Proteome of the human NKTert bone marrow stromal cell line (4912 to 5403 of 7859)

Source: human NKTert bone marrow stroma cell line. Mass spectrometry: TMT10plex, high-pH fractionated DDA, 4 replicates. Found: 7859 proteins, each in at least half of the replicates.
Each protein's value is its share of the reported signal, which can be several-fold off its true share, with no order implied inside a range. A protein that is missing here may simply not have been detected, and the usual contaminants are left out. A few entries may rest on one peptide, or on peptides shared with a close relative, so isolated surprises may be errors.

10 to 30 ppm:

| gene | protein |
| --- | --- |
| ACAD10 | Acyl-CoA dehydrogenase family member 10 |
| ACAD8 | Isobutyryl-CoA dehydrogenase, mitochondrial |
| ADAM15 | Disintegrin and metalloproteinase domain-containing protein 15 |
| ADCY7 | Adenylate cyclase type 7 |
| ADPGK | ADP-dependent glucokinase |
| AGA | N(4)-(beta-N-acetylglucosaminyl)-L-asparaginase |
| AGPAT2 | 1-acyl-sn-glycerol-3-phosphate acyltransferase beta |
| AGTRAP | Type-1 angiotensin II receptor-associated protein |
| AHCYL2 | Adenosylhomocysteinase 3 |
| AHR | Aryl hydrocarbon receptor |
| AK5 | Adenylate kinase isoenzyme 5 |
| AKR1C3 | Aldo-keto reductase family 1 member C3 |
| AKT3 | RAC-gamma serine/threonine-protein kinase |
| ALDH1A1 | Aldehyde dehydrogenase 1A1 |
| ALDH5A1 | Succinate-semialdehyde dehydrogenase, mitochondrial |
| ALKBH1 | Nucleic acid dioxygenase ALKBH1 |
| ALKBH3 | Alpha-ketoglutarate-dependent dioxygenase alkB homolog 3 |
| AMFR | E3 ubiquitin-protein ligase AMFR |
| AMPD3 | AMP deaminase 3 |
| AMZ2 | Archaemetzincin-2 |
| ANKRD12 | Ankyrin repeat domain-containing protein 12 |
| ANKRD40 | Ankyrin repeat domain-containing protein 40 |
| AP4B1 | AP-4 complex subunit beta-1 |
| APC | Adenomatous polyposis coli protein |
| APH1A | Gamma-secretase subunit APH-1A |
| APPBP2 | Amyloid protein-binding protein 2 |
| ARG2 | Arginase-2, mitochondrial |
| ARHGEF28 | Rho guanine nucleotide exchange factor 28 |
| ARL2BP | ADP-ribosylation factor-like protein 2-binding protein |
| ARMC10 | Armadillo repeat-containing protein 10 |
| ART4 | NAD(P)(+)--arginine ADP-ribosyltransferase |
| ASDURF | ASNSD1 upstream open reading frame protein |
| ASPSCR1 | Tether containing UBX domain for GLUT4 |
| ATF1 | Cyclic AMP-dependent transcription factor ATF-1 |
| ATP6V0A2 | V-type proton ATPase 116 kDa subunit a 2 |
| ATRN | Attractin |
| B3GALT6 | Beta-1,3-galactosyltransferase 6 |
| BBS9 | Protein PTHB1 |
| BCAS3 | BCAS3 microtubule associated cell migration factor |
| BCKDHB | 2-oxoisovalerate dehydrogenase subunit beta, mitochondrial |
| BID | BH3-interacting domain death agonist |
| BLM | RecQ-like DNA helicase BLM |
| BLTP2 | Bridge-like lipid transfer protein family member 2 |
| BNIP2 | BCL2/adenovirus E1B 19 kDa protein-interacting protein 2 |
| BRK1 | Protein BRICK1 |
| BRPF1 | Peregrin |
| BTN2A1 | Butyrophilin subfamily 2 member A1 |
| C11orf54 | Ester hydrolase C11orf54 |
| C12orf75 | Overexpressed in colon carcinoma 1 protein |
| C18ORF8 | Regulator of MON1-CCZ1 |
| C1D | Nuclear nucleic acid-binding protein C1D |
| C2orf49 | Ashwin |
| C3orf38 | Uncharacterized protein C3orf38 |
| CAAP1 | Caspase activity and apoptosis inhibitor 1 |
| CAB39L | Calcium-binding protein 39-like |
| CACUL1 | CDK2-associated and cullin domain-containing protein 1 |
| CALCOCO1 | Calcium-binding and coiled-coil domain-containing protein 1 |
| CARD10 | Caspase recruitment domain-containing protein 10 |
| CASKIN2 | Caskin-2 |
| CBFA2T2 | Protein CBFA2T2 |
| CCDC134 | Coiled-coil domain-containing protein 134 |
| CCDC53 | WASH complex subunit CCDC53 |
| CCDC80 | Coiled-coil domain-containing protein 80 |
| CCDC97 | Coiled-coil domain-containing protein 97 |
| CCP110 | Centriolar coiled-coil protein of 110 kDa |
| CDC42EP4 | Cdc42 effector protein 4 |
| CDC45 | Cell division control protein 45 homolog |
| CDCA7L | Cell division cycle-associated 7-like protein |
| CEP152 | Centrosomal protein of 152 kDa |
| CEP78 | Centrosomal protein of 78 kDa |
| CES2 | Cocaine esterase |
| CFAP298-TCP10L | CFAP298-TCP10L readthrough |
| CGN | Cingulin |
| CHCHD4 | Mitochondrial intermembrane space import and assembly protein 40 |
| CHEK2 | Serine/threonine-protein kinase Chk2 |
| CHKA | Choline kinase alpha |
| CHST14 | Carbohydrate sulfotransferase 14 |
| CKS1B | Cyclin-dependent kinases regulatory subunit 1 |
| CLMN | Calmin |
| CLPTM1L | Cisplatin resistance related protein CRR9p, isoform CRA_c |
| COA5 | Cytochrome c oxidase assembly factor 5 |
| COL2A1 | Collagen alpha-1(II) chain |
| COMMD5 | COMM domain-containing protein 5 |
| COPS8 | COP9 signalosome complex subunit 8 |
| COQ9 | Ubiquinone biosynthesis protein COQ9, mitochondrial |
| COX20 | Cytochrome c oxidase assembly protein COX20, mitochondrial |
| COX7A2 | Cytochrome c oxidase subunit 7A2, mitochondrial |
| CRBN | Protein cereblon |
| CRELD1 | Protein disulfide isomerase CRELD1 |
| CRELD2 | Protein disulfide isomerase CRELD2 |
| CROT | Peroxisomal carnitine O-octanoyltransferase |
| CST3 | Cystatin-C |
| CTDSPL2 | CTD small phosphatase-like protein 2 |
| CTSS | Cathepsin S |
| CYP1B1 | Cytochrome P450 1B1 |
| DDX59 | Probable ATP-dependent RNA helicase DDX59 |
| DHPS | Deoxyhypusine synthase |
| DIPK2A | Divergent protein kinase domain 2A |
| DKK1 | Dickkopf-related protein 1 |
| DNAJA3 | DnaJ homolog subfamily A member 3, mitochondrial |
| DNAJB2 | DnaJ homolog subfamily B member 2 |
| DNAJB6 | DnaJ homolog subfamily B member 6 |
| DNAJC6 | Auxilin |
| DOCK6 | Dedicator of cytokinesis protein 6 |
| DOLPP1 | Dolichyldiphosphatase 1 |
| DPAGT1 | UDP-N-acetylglucosamine--dolichyl-phosphate N-acetylglucosaminephosphotransferase |
| DPH1 | Diphthamide biosynthesis protein 1 |
| DPH6 | Diphthine--ammonia ligase |
| DPP8 | Dipeptidyl peptidase 8 |
| DSCR3 | Down syndrome critical region protein 3 |
| DTL | Denticleless protein homolog |
| DVL2 | Segment polarity protein dishevelled homolog DVL-2 |
| DYNLT1 | Dynein light chain Tctex-type 1 |
| EDIL3 | EGF-like repeat and discoidin I-like domain-containing protein 3 |
| EDRF1 | Erythroid differentiation-related factor 1 |
| EFR3A | Protein EFR3 homolog A |
| EI24 | Etoposide-induced protein 2.4 homolog |
| EMC10 | ER membrane protein complex subunit 10 |
| EMSY | BRCA2-interacting transcriptional repressor EMSY |
| ENPP2 | Ectonucleotide pyrophosphatase/phosphodiesterase family member 2 |
| EPB41L1 | Band 4.1-like protein 1 |
| EPHA5 | EPH receptor A5 |
| ERF | ETS domain-containing transcription factor ERF |
| ESCO1 | N-acetyltransferase ESCO1 |
| ESPL1 | Separin |
| ESS2 | Splicing factor ESS-2 homolog |
| ETS1 | Protein C-ets-1 |
| EXOC6 | Exocyst complex component 6 |
| EZH2 | Histone-lysine N-methyltransferase EZH2 |
| FADS1 | Acyl-CoA (8-3)-desaturase |
| FAM175A | BRCA1-A complex subunit Abraxas |
| FAM65B | Protein FAM65B |
| FBXL20 | F-box and leucine-rich repeat protein 20, isoform CRA_a |
| FBXO21 | F-box only protein 21 |
| FBXO7 | F-box only protein 7 |
| FBXO9 | F-box only protein 9 |
| FBXW2 | F-box/WD repeat-containing protein 2 |
| FCHSD1 | F-BAR and double SH3 domains protein 1 |
| FIG4 | Polyphosphoinositide phosphatase |
| FLRT2 | Leucine-rich repeat transmembrane protein FLRT2 |
| FNIP1 | Folliculin-interacting protein 1 |
| FRMD8 | FERM domain-containing protein 8 |
| FTSJ1 | tRNA (cytidine(32)/guanosine(34)-2'-O)-methyltransferase |
| GABARAPL2 | Gamma-aminobutyric acid receptor-associated protein-like 2 |
| GALM | Galactose mutarotase |
| GALNS | N-acetylgalactosamine-6-sulfatase |
| GALNT13 | Polypeptide N-acetylgalactosaminyltransferase 13 |
| GAMT | Guanidinoacetate N-methyltransferase |
| GCA | Grancalcin |
| GCLC | Glutamate--cysteine ligase catalytic subunit |
| GEMIN2 | Gem-associated protein 2 |
| GEMIN7 | Gem-associated protein 7 |
| GFAP | Glial fibrillary acidic protein |
| GGA2 | ADP-ribosylation factor-binding protein GGA2 |
| GGPS1 | Geranylgeranyl pyrophosphate synthase |
| GID8 | Glucose-induced degradation protein 8 homolog |
| GLB1L2 | Beta-galactosidase-1-like protein 2 |
| GLRX5 | Glutaredoxin-related protein 5, mitochondrial |
| GNG2 | Guanine nucleotide-binding protein subunit gamma |
| GNG5 | Guanine nucleotide-binding protein G(I)/G(S)/G(O) subunit gamma-5 |
| GPAM | Glycerol-3-phosphate acyltransferase 1, mitochondrial |
| GPATCH1 | G patch domain-containing protein 1 |
| GPN1 | GPN-loop GTPase 1 |
| GPRC5A | Retinoic acid-induced protein 3 |
| GPSM2 | G-protein-signaling modulator 2 |
| GPX7 | Glutathione peroxidase 7 |
| GUK1 | Guanylate kinase |
| hCG_2039566 | Histone H2A |
| HDAC4 | Histone deacetylase 4 |
| HDAC6 | Protein deacetylase HDAC6 |
| HDHD5 | Haloacid dehalogenase-like hydrolase domain-containing 5 |
| HELZ | Probable helicase with zinc finger domain |
| HJURP | Holliday junction recognition protein |
| HMGN5 | High mobility group nucleosome-binding domain-containing protein 5 |
| HPS6 | BLOC-2 complex member HPS6 |
| HSPA12A | Heat shock 70 kDa protein 12A |
| HSPB7 | Heat shock 27kDa protein family, member 7 (Cardiovascular), isoform CRA_c |
| HTRA2 | Serine protease HTRA2, mitochondrial |
| HUS1 | Checkpoint protein HUS1 |
| IBTK | Inhibitor of Bruton tyrosine kinase |
| IFT70A | Intraflagellar transport protein 70A |
| IFT74 | Intraflagellar transport protein 74 homolog |
| IL1B | Interleukin-1 beta |
| IL6ST | Interleukin-6 receptor subunit beta |
| INIP | SOSS complex subunit C |
| INPP5A | Inositol polyphosphate-5-phosphatase A |
| INPP5B | Type II inositol 1,4,5-trisphosphate 5-phosphatase |
| INSR | Insulin receptor |
| IP6K1 | Inositol hexakisphosphate kinase 1 |
| IQGAP2 | Ras GTPase-activating-like protein IQGAP2 |
| IRF2 | Interferon regulatory factor 2 |
| ITPK1 | Inositol-tetrakisphosphate 1-kinase |
| ITPKA | Inositol-trisphosphate 3-kinase A |
| JUN | Transcription factor Jun |
| KANSL1 | KAT8 regulatory NSL complex subunit 1 |
| KAT8 | Histone acetyltransferase KAT8 |
| KATNB1 | Katanin p80 WD40 repeat-containing subunit B1 |
| KCTD18 | BTB/POZ domain-containing protein KCTD18 |
| KDM1B | Lysine-specific histone demethylase 1B |
| KDM2B | Lysine-specific demethylase 2B |
| KIAA1143 | Uncharacterized protein KIAA1143 |
| KIF22 | Kinesin-like protein KIF22 |
| KIF7 | Kinesin-like protein KIF7 |
| KLC4 | Kinesin light chain 4 |
| KLF16 | Krueppel-like factor 16 |
| KLHL11 | Kelch-like protein 11 |
| KLHL22 | Kelch-like protein 22 |
| KLHL26 | Kelch-like protein 26 |
| KLHL7 | Kelch-like protein 7 |
| KMT2C | Histone-lysine N-methyltransferase 2C |
| LARP6 | La-related protein 6 |
| LAYN | Layilin |
| LHPP | Phospholysine phosphohistidine inorganic pyrophosphate phosphatase |
| LIMD2 | LIM domain-containing protein 2 |
| LIN9 | Protein lin-9 homolog |
| LMTK2 | Serine/threonine-protein kinase LMTK2 |
| LOXL1 | Lysyl oxidase homolog 1 |
| LRRC42 | Leucine-rich repeat-containing protein 42 |
| LRRC8D | Volume-regulated anion channel subunit LRRC8D |
| LRRC8E | Volume-regulated anion channel subunit LRRC8E |
| LSM3 | U6 snRNA-associated Sm-like protein LSm3 |
| LSM7 | U6 snRNA-associated Sm-like protein LSm7 |
| LUC7L2 | Putative RNA-binding protein Luc7-like 2 |
| LZTR1 | Leucine-zipper-like transcriptional regulator 1 |
| MALSU1 | Mitochondrial assembly of ribosomal large subunit protein 1 |
| MAML2 | Mastermind-like protein 2 |
| MAP2K7 | Dual specificity mitogen-activated protein kinase kinase 7 |
| MAP3K6 | Mitogen-activated protein kinase kinase kinase 6 |
| MAPK13 | Mitogen-activated protein kinase 13 |
| MAU2 | MAU2 chromatid cohesion factor homolog |
| MECR | Enoyl-[acyl-carrier-protein] reductase, mitochondrial |
| MED24 | Mediator of RNA polymerase II transcription subunit 24 |
| MED27 | Mediator of RNA polymerase II transcription subunit 27 |
| MEF2D | Myocyte-specific enhancer factor 2D |
| METTL9 | Methyltransferase-like protein 9 |
| MIS18A | Protein Mis18-alpha |
| MKRN1 | E3 ubiquitin-protein ligase makorin-1 |
| MMAB | Corrinoid adenosyltransferase MMAB |
| MMS22L | Protein MMS22-like |
| MPDZ | Multiple PDZ domain protein |
| MRPL41 | Large ribosomal subunit protein mL41 |
| MRPL50 | Large ribosomal subunit protein mL50 |
| MRRF | Ribosome-recycling factor, mitochondrial |
| MSL1 | Male-specific lethal 1 homolog |
| MTMR9 | Myotubularin-related protein 9 |
| MVD | Diphosphomevalonate decarboxylase |
| MXRA8 | Matrix remodeling-associated protein 8 |
| MYD88 | Myeloid differentiation primary response protein MyD88 |
| MYO19 | Unconventional myosin-XIX |
| MYO1F | Unconventional myosin-If |
| MYO1G | Unconventional myosin-Ig |
| N4BP1 | NEDD4-binding protein 1 |
| NAA38 | N-alpha-acetyltransferase 38, NatC auxiliary subunit |
| NAA40 | N-alpha-acetyltransferase 40 |
| NAT1 | Arylamine N-acetyltransferase 1 |
| NAT14 | Probable N-acetyltransferase 14 |
| NAT9 | N-acetyltransferase 9 |
| NCAM1 | Neural cell adhesion molecule 1 |
| NCS1 | Neuronal calcium sensor 1 |
| NDE1 | Nuclear distribution protein nudE homolog 1 |
| NDUFB11 | NADH dehydrogenase [ubiquinone] 1 beta subcomplex subunit 11, mitochondrial |
| NEMP1 | Nuclear envelope integral membrane protein 1 |
| NFAT5 | Nuclear factor of activated T-cells 5 |
| NHLRC3 | NHL repeat-containing protein 3 |
| NIPSNAP3A | Protein NipSnap homolog 3A |
| NMNAT1 | Nicotinamide/nicotinic acid mononucleotide adenylyltransferase 1 |
| NOCT | Nocturnin |
| NPHP3 | Nephrocystin-3 |
| NQO2 | Ribosyldihydronicotinamide dehydrogenase [quinone] |
| NSMCE3 | Non-structural maintenance of chromosomes element 3 homolog |
| NSMCE4A | Non-structural maintenance of chromosomes element 4 homolog A |
| NSUN6 | tRNA (cytosine(72)-C(5))-methyltransferase NSUN6 |
| NT5C2 | Cytosolic purine 5'-nucleotidase |
| NUBP1 | Cytosolic Fe-S cluster assembly factor NUBP1 |
| NUDT16L1 | Tudor-interacting repair regulator protein |
| NUDT4 | Diphosphoinositol polyphosphate phosphohydrolase 2 |
| ODAD3 | Outer dynein arm-docking complex subunit 3 |
| OGFOD3 | 2-oxoglutarate and iron-dependent oxygenase domain-containing protein 3 |
| OPHN1 | Oligophrenin-1 |
| OPLAH | 5-oxoprolinase |
| ORC1 | Origin recognition complex subunit 1 |
| OSBPL6 | Oxysterol-binding protein-related protein 6 |
| OTUD6B | OTU domain containing 6B, isoform CRA_b |
| OXNAD1 | Oxidoreductase NAD-binding domain-containing protein 1 |
| OXSM | 3-oxoacyl-[acyl-carrier-protein] synthase, mitochondrial |
| PAAT | ATPase PAAT |
| PACC1 | Proton-activated chloride channel |
| PANK2 | Pantothenate kinase 2, mitochondrial |
| PAPOLG | Poly(A) polymerase gamma |
| PARP12 | Protein mono-ADP-ribosyltransferase PARP12 |
| PARVB | Beta-parvin |
| PCBP4 | Poly(rC)-binding protein 4 |
| PCDHGC4 | Protocadherin gamma-C4 |
| PCTP | Phosphatidylcholine transfer protein |
| PDF | Peptide deformylase, mitochondrial |
| PDRG1 | p53 and DNA damage-regulated protein 1 |
| PDZD11 | PDZ domain-containing protein 11 |
| PECR | Peroxisomal trans-2-enoyl-CoA reductase |
| PEX1 | Peroxisome biogenesis factor 1 |
| PHF19 | PHD finger protein 19 |
| PIK3CA | Phosphatidylinositol 4,5-bisphosphate 3-kinase catalytic subunit alpha isoform |
| PKP4 | Plakophilin-4 |
| PLD3 | 5'-3' exonuclease PLD3 |
| PLEKHA1 | Pleckstrin homology domain-containing family A member 1 |
| PLEKHG4 | Puratrophin-1 |
| PLGRKT | Plasminogen receptor (KT) |
| PLPP2 | Phospholipid phosphatase 2 |
| PLPP3 | Phospholipid phosphatase 3 |
| POLR2L | DNA-directed RNA polymerases I, II, and III subunit RPABC5 |
| POLR2M | DNA-directed RNA polymerase II subunit GRINL1A |
| POLR3D | DNA-directed RNA polymerase III subunit RPC4 |
| PON2 | Paraoxonase 2, isoform CRA_a |
| POT1 | POT1 protection of telomeres 1 homolog (S. pombe), isoform CRA_a |
| PPIC | Peptidyl-prolyl cis-trans isomerase C |
| PPP1R37 | Protein phosphatase 1 regulatory subunit 37 |
| PPP2R2D | Serine/threonine-protein phosphatase 2A 55 kDa regulatory subunit B delta isoform |
| PPP2R5A | Serine/threonine-protein phosphatase 2A 56 kDa regulatory subunit alpha isoform |
| PPP3CB | Serine/threonine-protein phosphatase 2B catalytic subunit beta isoform |
| PRKRA | Interferon-inducible double-stranded RNA-dependent protein kinase activator A |
| PRMT9 | Protein arginine N-methyltransferase 9 |
| PSMG3 | Proteasome assembly chaperone 3 |
| PTAR1 | Protein prenyltransferase alpha subunit repeat-containing protein 1 |
| PTPN13 | Tyrosine-protein phosphatase non-receptor type 13 |
| PTPRG | Receptor-type tyrosine-protein phosphatase gamma |
| PTS | 6-pyruvoyl tetrahydrobiopterin synthase |
| PYCRL | Pyrroline-5-carboxylate reductase |
| PYM1 | Partner of Y14 and mago |
| RAB31 | Ras-related protein Rab-31 |
| RAB33B | Ras-related protein Rab-33B |
| RAB6C | Ras-related protein Rab-6C |
| RAD17 | Cell cycle checkpoint protein RAD17 |
| RAD51 | DNA repair protein RAD51 homolog 1 |
| RALGAPA1 | Ral GTPase-activating protein subunit alpha-1 |
| RANBP10 | Ran-binding protein 10 |
| RANGRF | Ran guanine nucleotide release factor |
| RASSF1 | Ras association domain-containing protein 1 |
| RB1 | Retinoblastoma-associated protein |
| RBCK1 | RanBP-type and C3HC4-type zinc finger-containing protein 1 |
| RBIS | Ribosomal biogenesis factor |
| RBMS3 | RNA-binding motif, single-stranded-interacting protein 3 |
| RCOR1 | REST corepressor 1 |
| RCOR2 | REST corepressor 2 |
| REEP4 | Receptor expression-enhancing protein |
| RETREG2 | Reticulophagy regulator 2 |
| RETREG3 | Reticulophagy regulator 3 |
| RFT1 | Protein RFT1 homolog |
| RGMB | RGM domain family member B |
| RGPD5 | RANBP2-like and GRIP domain-containing protein 5/6 |
| RING1 | E3 ubiquitin-protein ligase RING1 |
| RIOX1 | Ribosomal oxygenase 1 |
| RMI1 | RecQ-mediated genome instability protein 1 |
| RNF167 | E3 ubiquitin-protein ligase RNF167 |
| RNF34 | E3 ubiquitin-protein ligase RNF34 |
| RPAIN | RPA-interacting protein |
| RPAP2 | Putative RNA polymerase II subunit B1 CTD phosphatase RPAP2 |
| RPS6KA1 | Ribosomal protein S6 kinase |
| RPS6KB2 | Ribosomal protein S6 kinase beta-2 |
| RPUSD4 | Pseudouridylate synthase RPUSD4, mitochondrial |
| RSRC1 | Serine/Arginine-related protein 53 |
| RWDD2B | RWD domain-containing protein 2B |
| RXRB | Retinoic acid receptor RXR-beta |
| RYR1 | Ryanodine receptor 1 |
| S100A16 | Protein S100-A16 |
| S100A2 | Protein S100-A2 |
| SAMD1 | Sterile alpha motif domain-containing protein 1 |
| SAMD4B | Protein Smaug homolog 2 |
| SAMD9L | Sterile alpha motif domain-containing protein 9-like |
| SCAI | Protein SCAI |
| SCFD2 | Sec1 family domain-containing protein 2 |
| SCML2 | Sex comb on midleg-like protein 2 |
| SCRN2 | Secernin-2 |
| SCYL3 | Protein-associating with the carboxyl-terminal domain of ezrin |
| SEMA3C | Semaphorin-3C |
| SEP15 | 15 kDa selenoprotein |
| SERPINB7 | Serpin B7 |
| SESN2 | Sestrin-2 |
| SESTD1 | SEC14 domain and spectrin repeat-containing protein 1 |
| SFT2D2 | Vesicle transport protein SFT2B |
| SHANK3 | SH3 and multiple ankyrin repeat domains protein 3 |
| SHARPIN | Sharpin |
| SHROOM1 | Protein Shroom1 |
| SIGMAR1 | Sigma non-opioid intracellular receptor 1 |
| SIN3B | Paired amphipathic helix protein Sin3b |
| SIRT3 | NAD-dependent protein deacetylase sirtuin-3, mitochondrial |
| SIRT6 | NAD-dependent protein deacylase sirtuin-6 |
| SLC12A7 | Solute carrier family 12 member 7 |
| SLC12A9 | Solute carrier family 12 member 9 |
| SLC15A4 | Solute carrier family 15 member 4 |
| SLC17A5 | Sialin |
| SLC20A2 | Sodium-dependent phosphate transporter 2 |
| SLC25A25 | Mitochondrial adenyl nucleotide antiporter SLC25A25 |
| SLC27A1 | Long-chain fatty acid transport protein 1 |
| SLC33A1 | Acetyl-coenzyme A transporter 1 |
| SLC37A2 | Glucose-6-phosphate exchanger SLC37A2 |
| SLC37A4 | Glucose-6-phosphate exchanger SLC37A4 |
| SLC39A10 | Zinc transporter ZIP10 |
| SLC7A5 | Large neutral amino acids transporter small subunit 1 |
| SMAD3 | Mothers against decapentaplegic homolog 3 |
| SMARCAL1 | SWI/SNF-related matrix-associated actin-dependent regulator of chromatin subfamily A-like protein 1 |
| SMCR8 | Guanine nucleotide exchange protein SMCR8 |
| SMYD3 | Histone-lysine N-methyltransferase SMYD3 |
| SNAPC5 | snRNA-activating protein complex subunit 5 |
| SNRPC | U1 small nuclear ribonucleoprotein C |
| SNRPGP15 | Putative small nuclear ribonucleoprotein G-like protein 15 |
| SNTB1 | Beta-1-syntrophin |
| SNX14 | Sorting nexin-14 |
| SNX25 | Sorting nexin-25 |
| SPAG7 | Sperm-associated antigen 7 |
| SPINK4 | Serine protease inhibitor Kazal-type 4 |
| STEAP1 | STEAP1 protein |
| STK17A | Serine/threonine-protein kinase 17A |
| STX17 | Syntaxin-17 |
| SUPT4H1 | Transcription elongation factor SPT4 |
| SUZ12 | Polycomb protein SUZ12 |
| TAF2 | Transcription initiation factor TFIID subunit 2 |
| TAMM41 | Phosphatidate cytidylyltransferase, mitochondrial |
| TAPBP | Tapasin |
| TBC1D10A | TBC1 domain family member 10A |
| TCF7L2 | Transcription factor 7-like 2 |
| TCHP | Trichoplein keratin filament-binding protein |
| TDP2 | Tyrosyl-DNA phosphodiesterase 2 |
| TEAD3 | Transcriptional enhancer factor TEF-5 |
| TEP1 | Telomerase protein component 1 |
| TIMP1 | Metalloproteinase inhibitor 1 |
| TLE1 | Transducin-like enhancer protein 1 |
| TMBIM6 | Bax inhibitor 1 |
| TMED3 | Transmembrane emp24 domain-containing protein 3 |
| TMED4 | Transmembrane emp24 domain-containing protein 4 |
| TMEM11 | Transmembrane protein 11, mitochondrial |
| TMEM128 | Transmembrane protein 128 |
| TMEM131 | Transmembrane protein 131 |
| TMEM192 | Transmembrane protein 192 |
| TMEM41A | Transmembrane protein 41A |
| TMEM41B | Transmembrane protein 41B |
| TMEM65 | Transmembrane protein 65 |
| TMEM68 | DGAT1/2-independent enzyme synthesizing storage lipids |
| TNFRSF8 | Tumor necrosis factor receptor superfamily member 8 |
| TNIP1 | TNFAIP3-interacting protein 1 |
| TNRC6B | Trinucleotide repeat-containing gene 6B protein |
| TOM1L2 | TOM1-like protein 2 |
| TRAF6 | TNF receptor-associated factor 6 |
| TRAFD1 | TRAF-type zinc finger domain-containing protein 1 |
| TRAPPC2L | Trafficking protein particle complex subunit 2-like protein |
| TRIM4 | E3 ubiquitin-protein ligase TRIM4 |
| TRIM44 | Tripartite motif-containing protein 44 |
| TRMT10A | tRNA methyltransferase 10 homolog A |
| TRMT11 | tRNA (guanine(10)-N(2))-methyltransferase TRMT11 |
| TRMT112 | Multifunctional methyltransferase subunit TRM112-like protein |
| TRMT13 | tRNA:m(4)X modification enzyme TRM13 homolog |
| TRPM4 | Transient receptor potential cation channel subfamily M member 4 |
| TRPS1 | Zinc finger transcription factor Trps1 |
| TST | Thiosulfate sulfurtransferase |
| TTC19 | Tetratricopeptide repeat protein 19, mitochondrial |
| TTC21B | Tetratricopeptide repeat protein 21B |
| TTI2 | TELO2-interacting protein 2 |
| TUBGCP4 | Gamma-tubulin complex component 4 |
| UBE2E2 | Ubiquitin-conjugating enzyme E2 E2 |
| UBE2F | Protein UBE2F-SCLY |
| UBE2G1 | Ubiquitin-conjugating enzyme E2 G1 |
| UBE3B | Ubiquitin-protein ligase E3B |
| UBL7 | Ubiquitin-like protein 7 |
| UFC1 | Ubiquitin-fold modifier-conjugating enzyme 1 |
| UNC119 | Protein unc-119 homolog A |
| UNC13B | Protein unc-13 homolog B |
| UQCR10 | Cytochrome b-c1 complex subunit 9 |
| USP53 | Ubiquitin carboxyl-terminal hydrolase 53 |
| VCAN | Versican core protein |
| VEZF1 | Vascular endothelial zinc finger 1 |
| WDFY3 | WD repeat and FYVE domain-containing protein 3 |
| WDR13 | WD repeat-containing protein 13 |
| WDR35 | WD repeat-containing protein 35 |
| WDR47 | WD repeat-containing protein 47 |
| WDR83 | WD repeat domain-containing protein 83 |
| XPNPEP3 | Xaa-Pro aminopeptidase 3 |
| XXYLT1 | Xyloside xylosyltransferase 1 |
| YIPF4 | Protein YIPF4 |
| YRDC | Threonylcarbamoyl-AMP synthase |
| ZBTB40 | Zinc finger and BTB domain-containing protein 40 |
| ZC3HAV1L | Zinc finger CCCH-type antiviral protein 1-like |
| ZCCHC9 | Zinc finger CCHC domain-containing protein 9 |
| ZEB1 | Zinc finger E-box-binding homeobox 1 |
| ZER1 | Protein zer-1 homolog |
| ZFAND3 | AN1-type zinc finger protein 3 |
| ZFHX4 | Zinc finger homeobox protein 4 |
| ZFP37 | Zinc finger protein 37 homolog |
| ZFYVE26 | Zinc finger FYVE domain-containing protein 26 |
| ZNF106 | Zinc finger protein 106 |
| ZNF532 | Zinc finger protein 532 |
| ZNF579 | Zinc finger protein 579 |
| ZNF609 | Zinc finger protein 609 |
| ZNF800 | Zinc finger protein 800 |
| ZYG11B | Protein zyg-11 homolog B |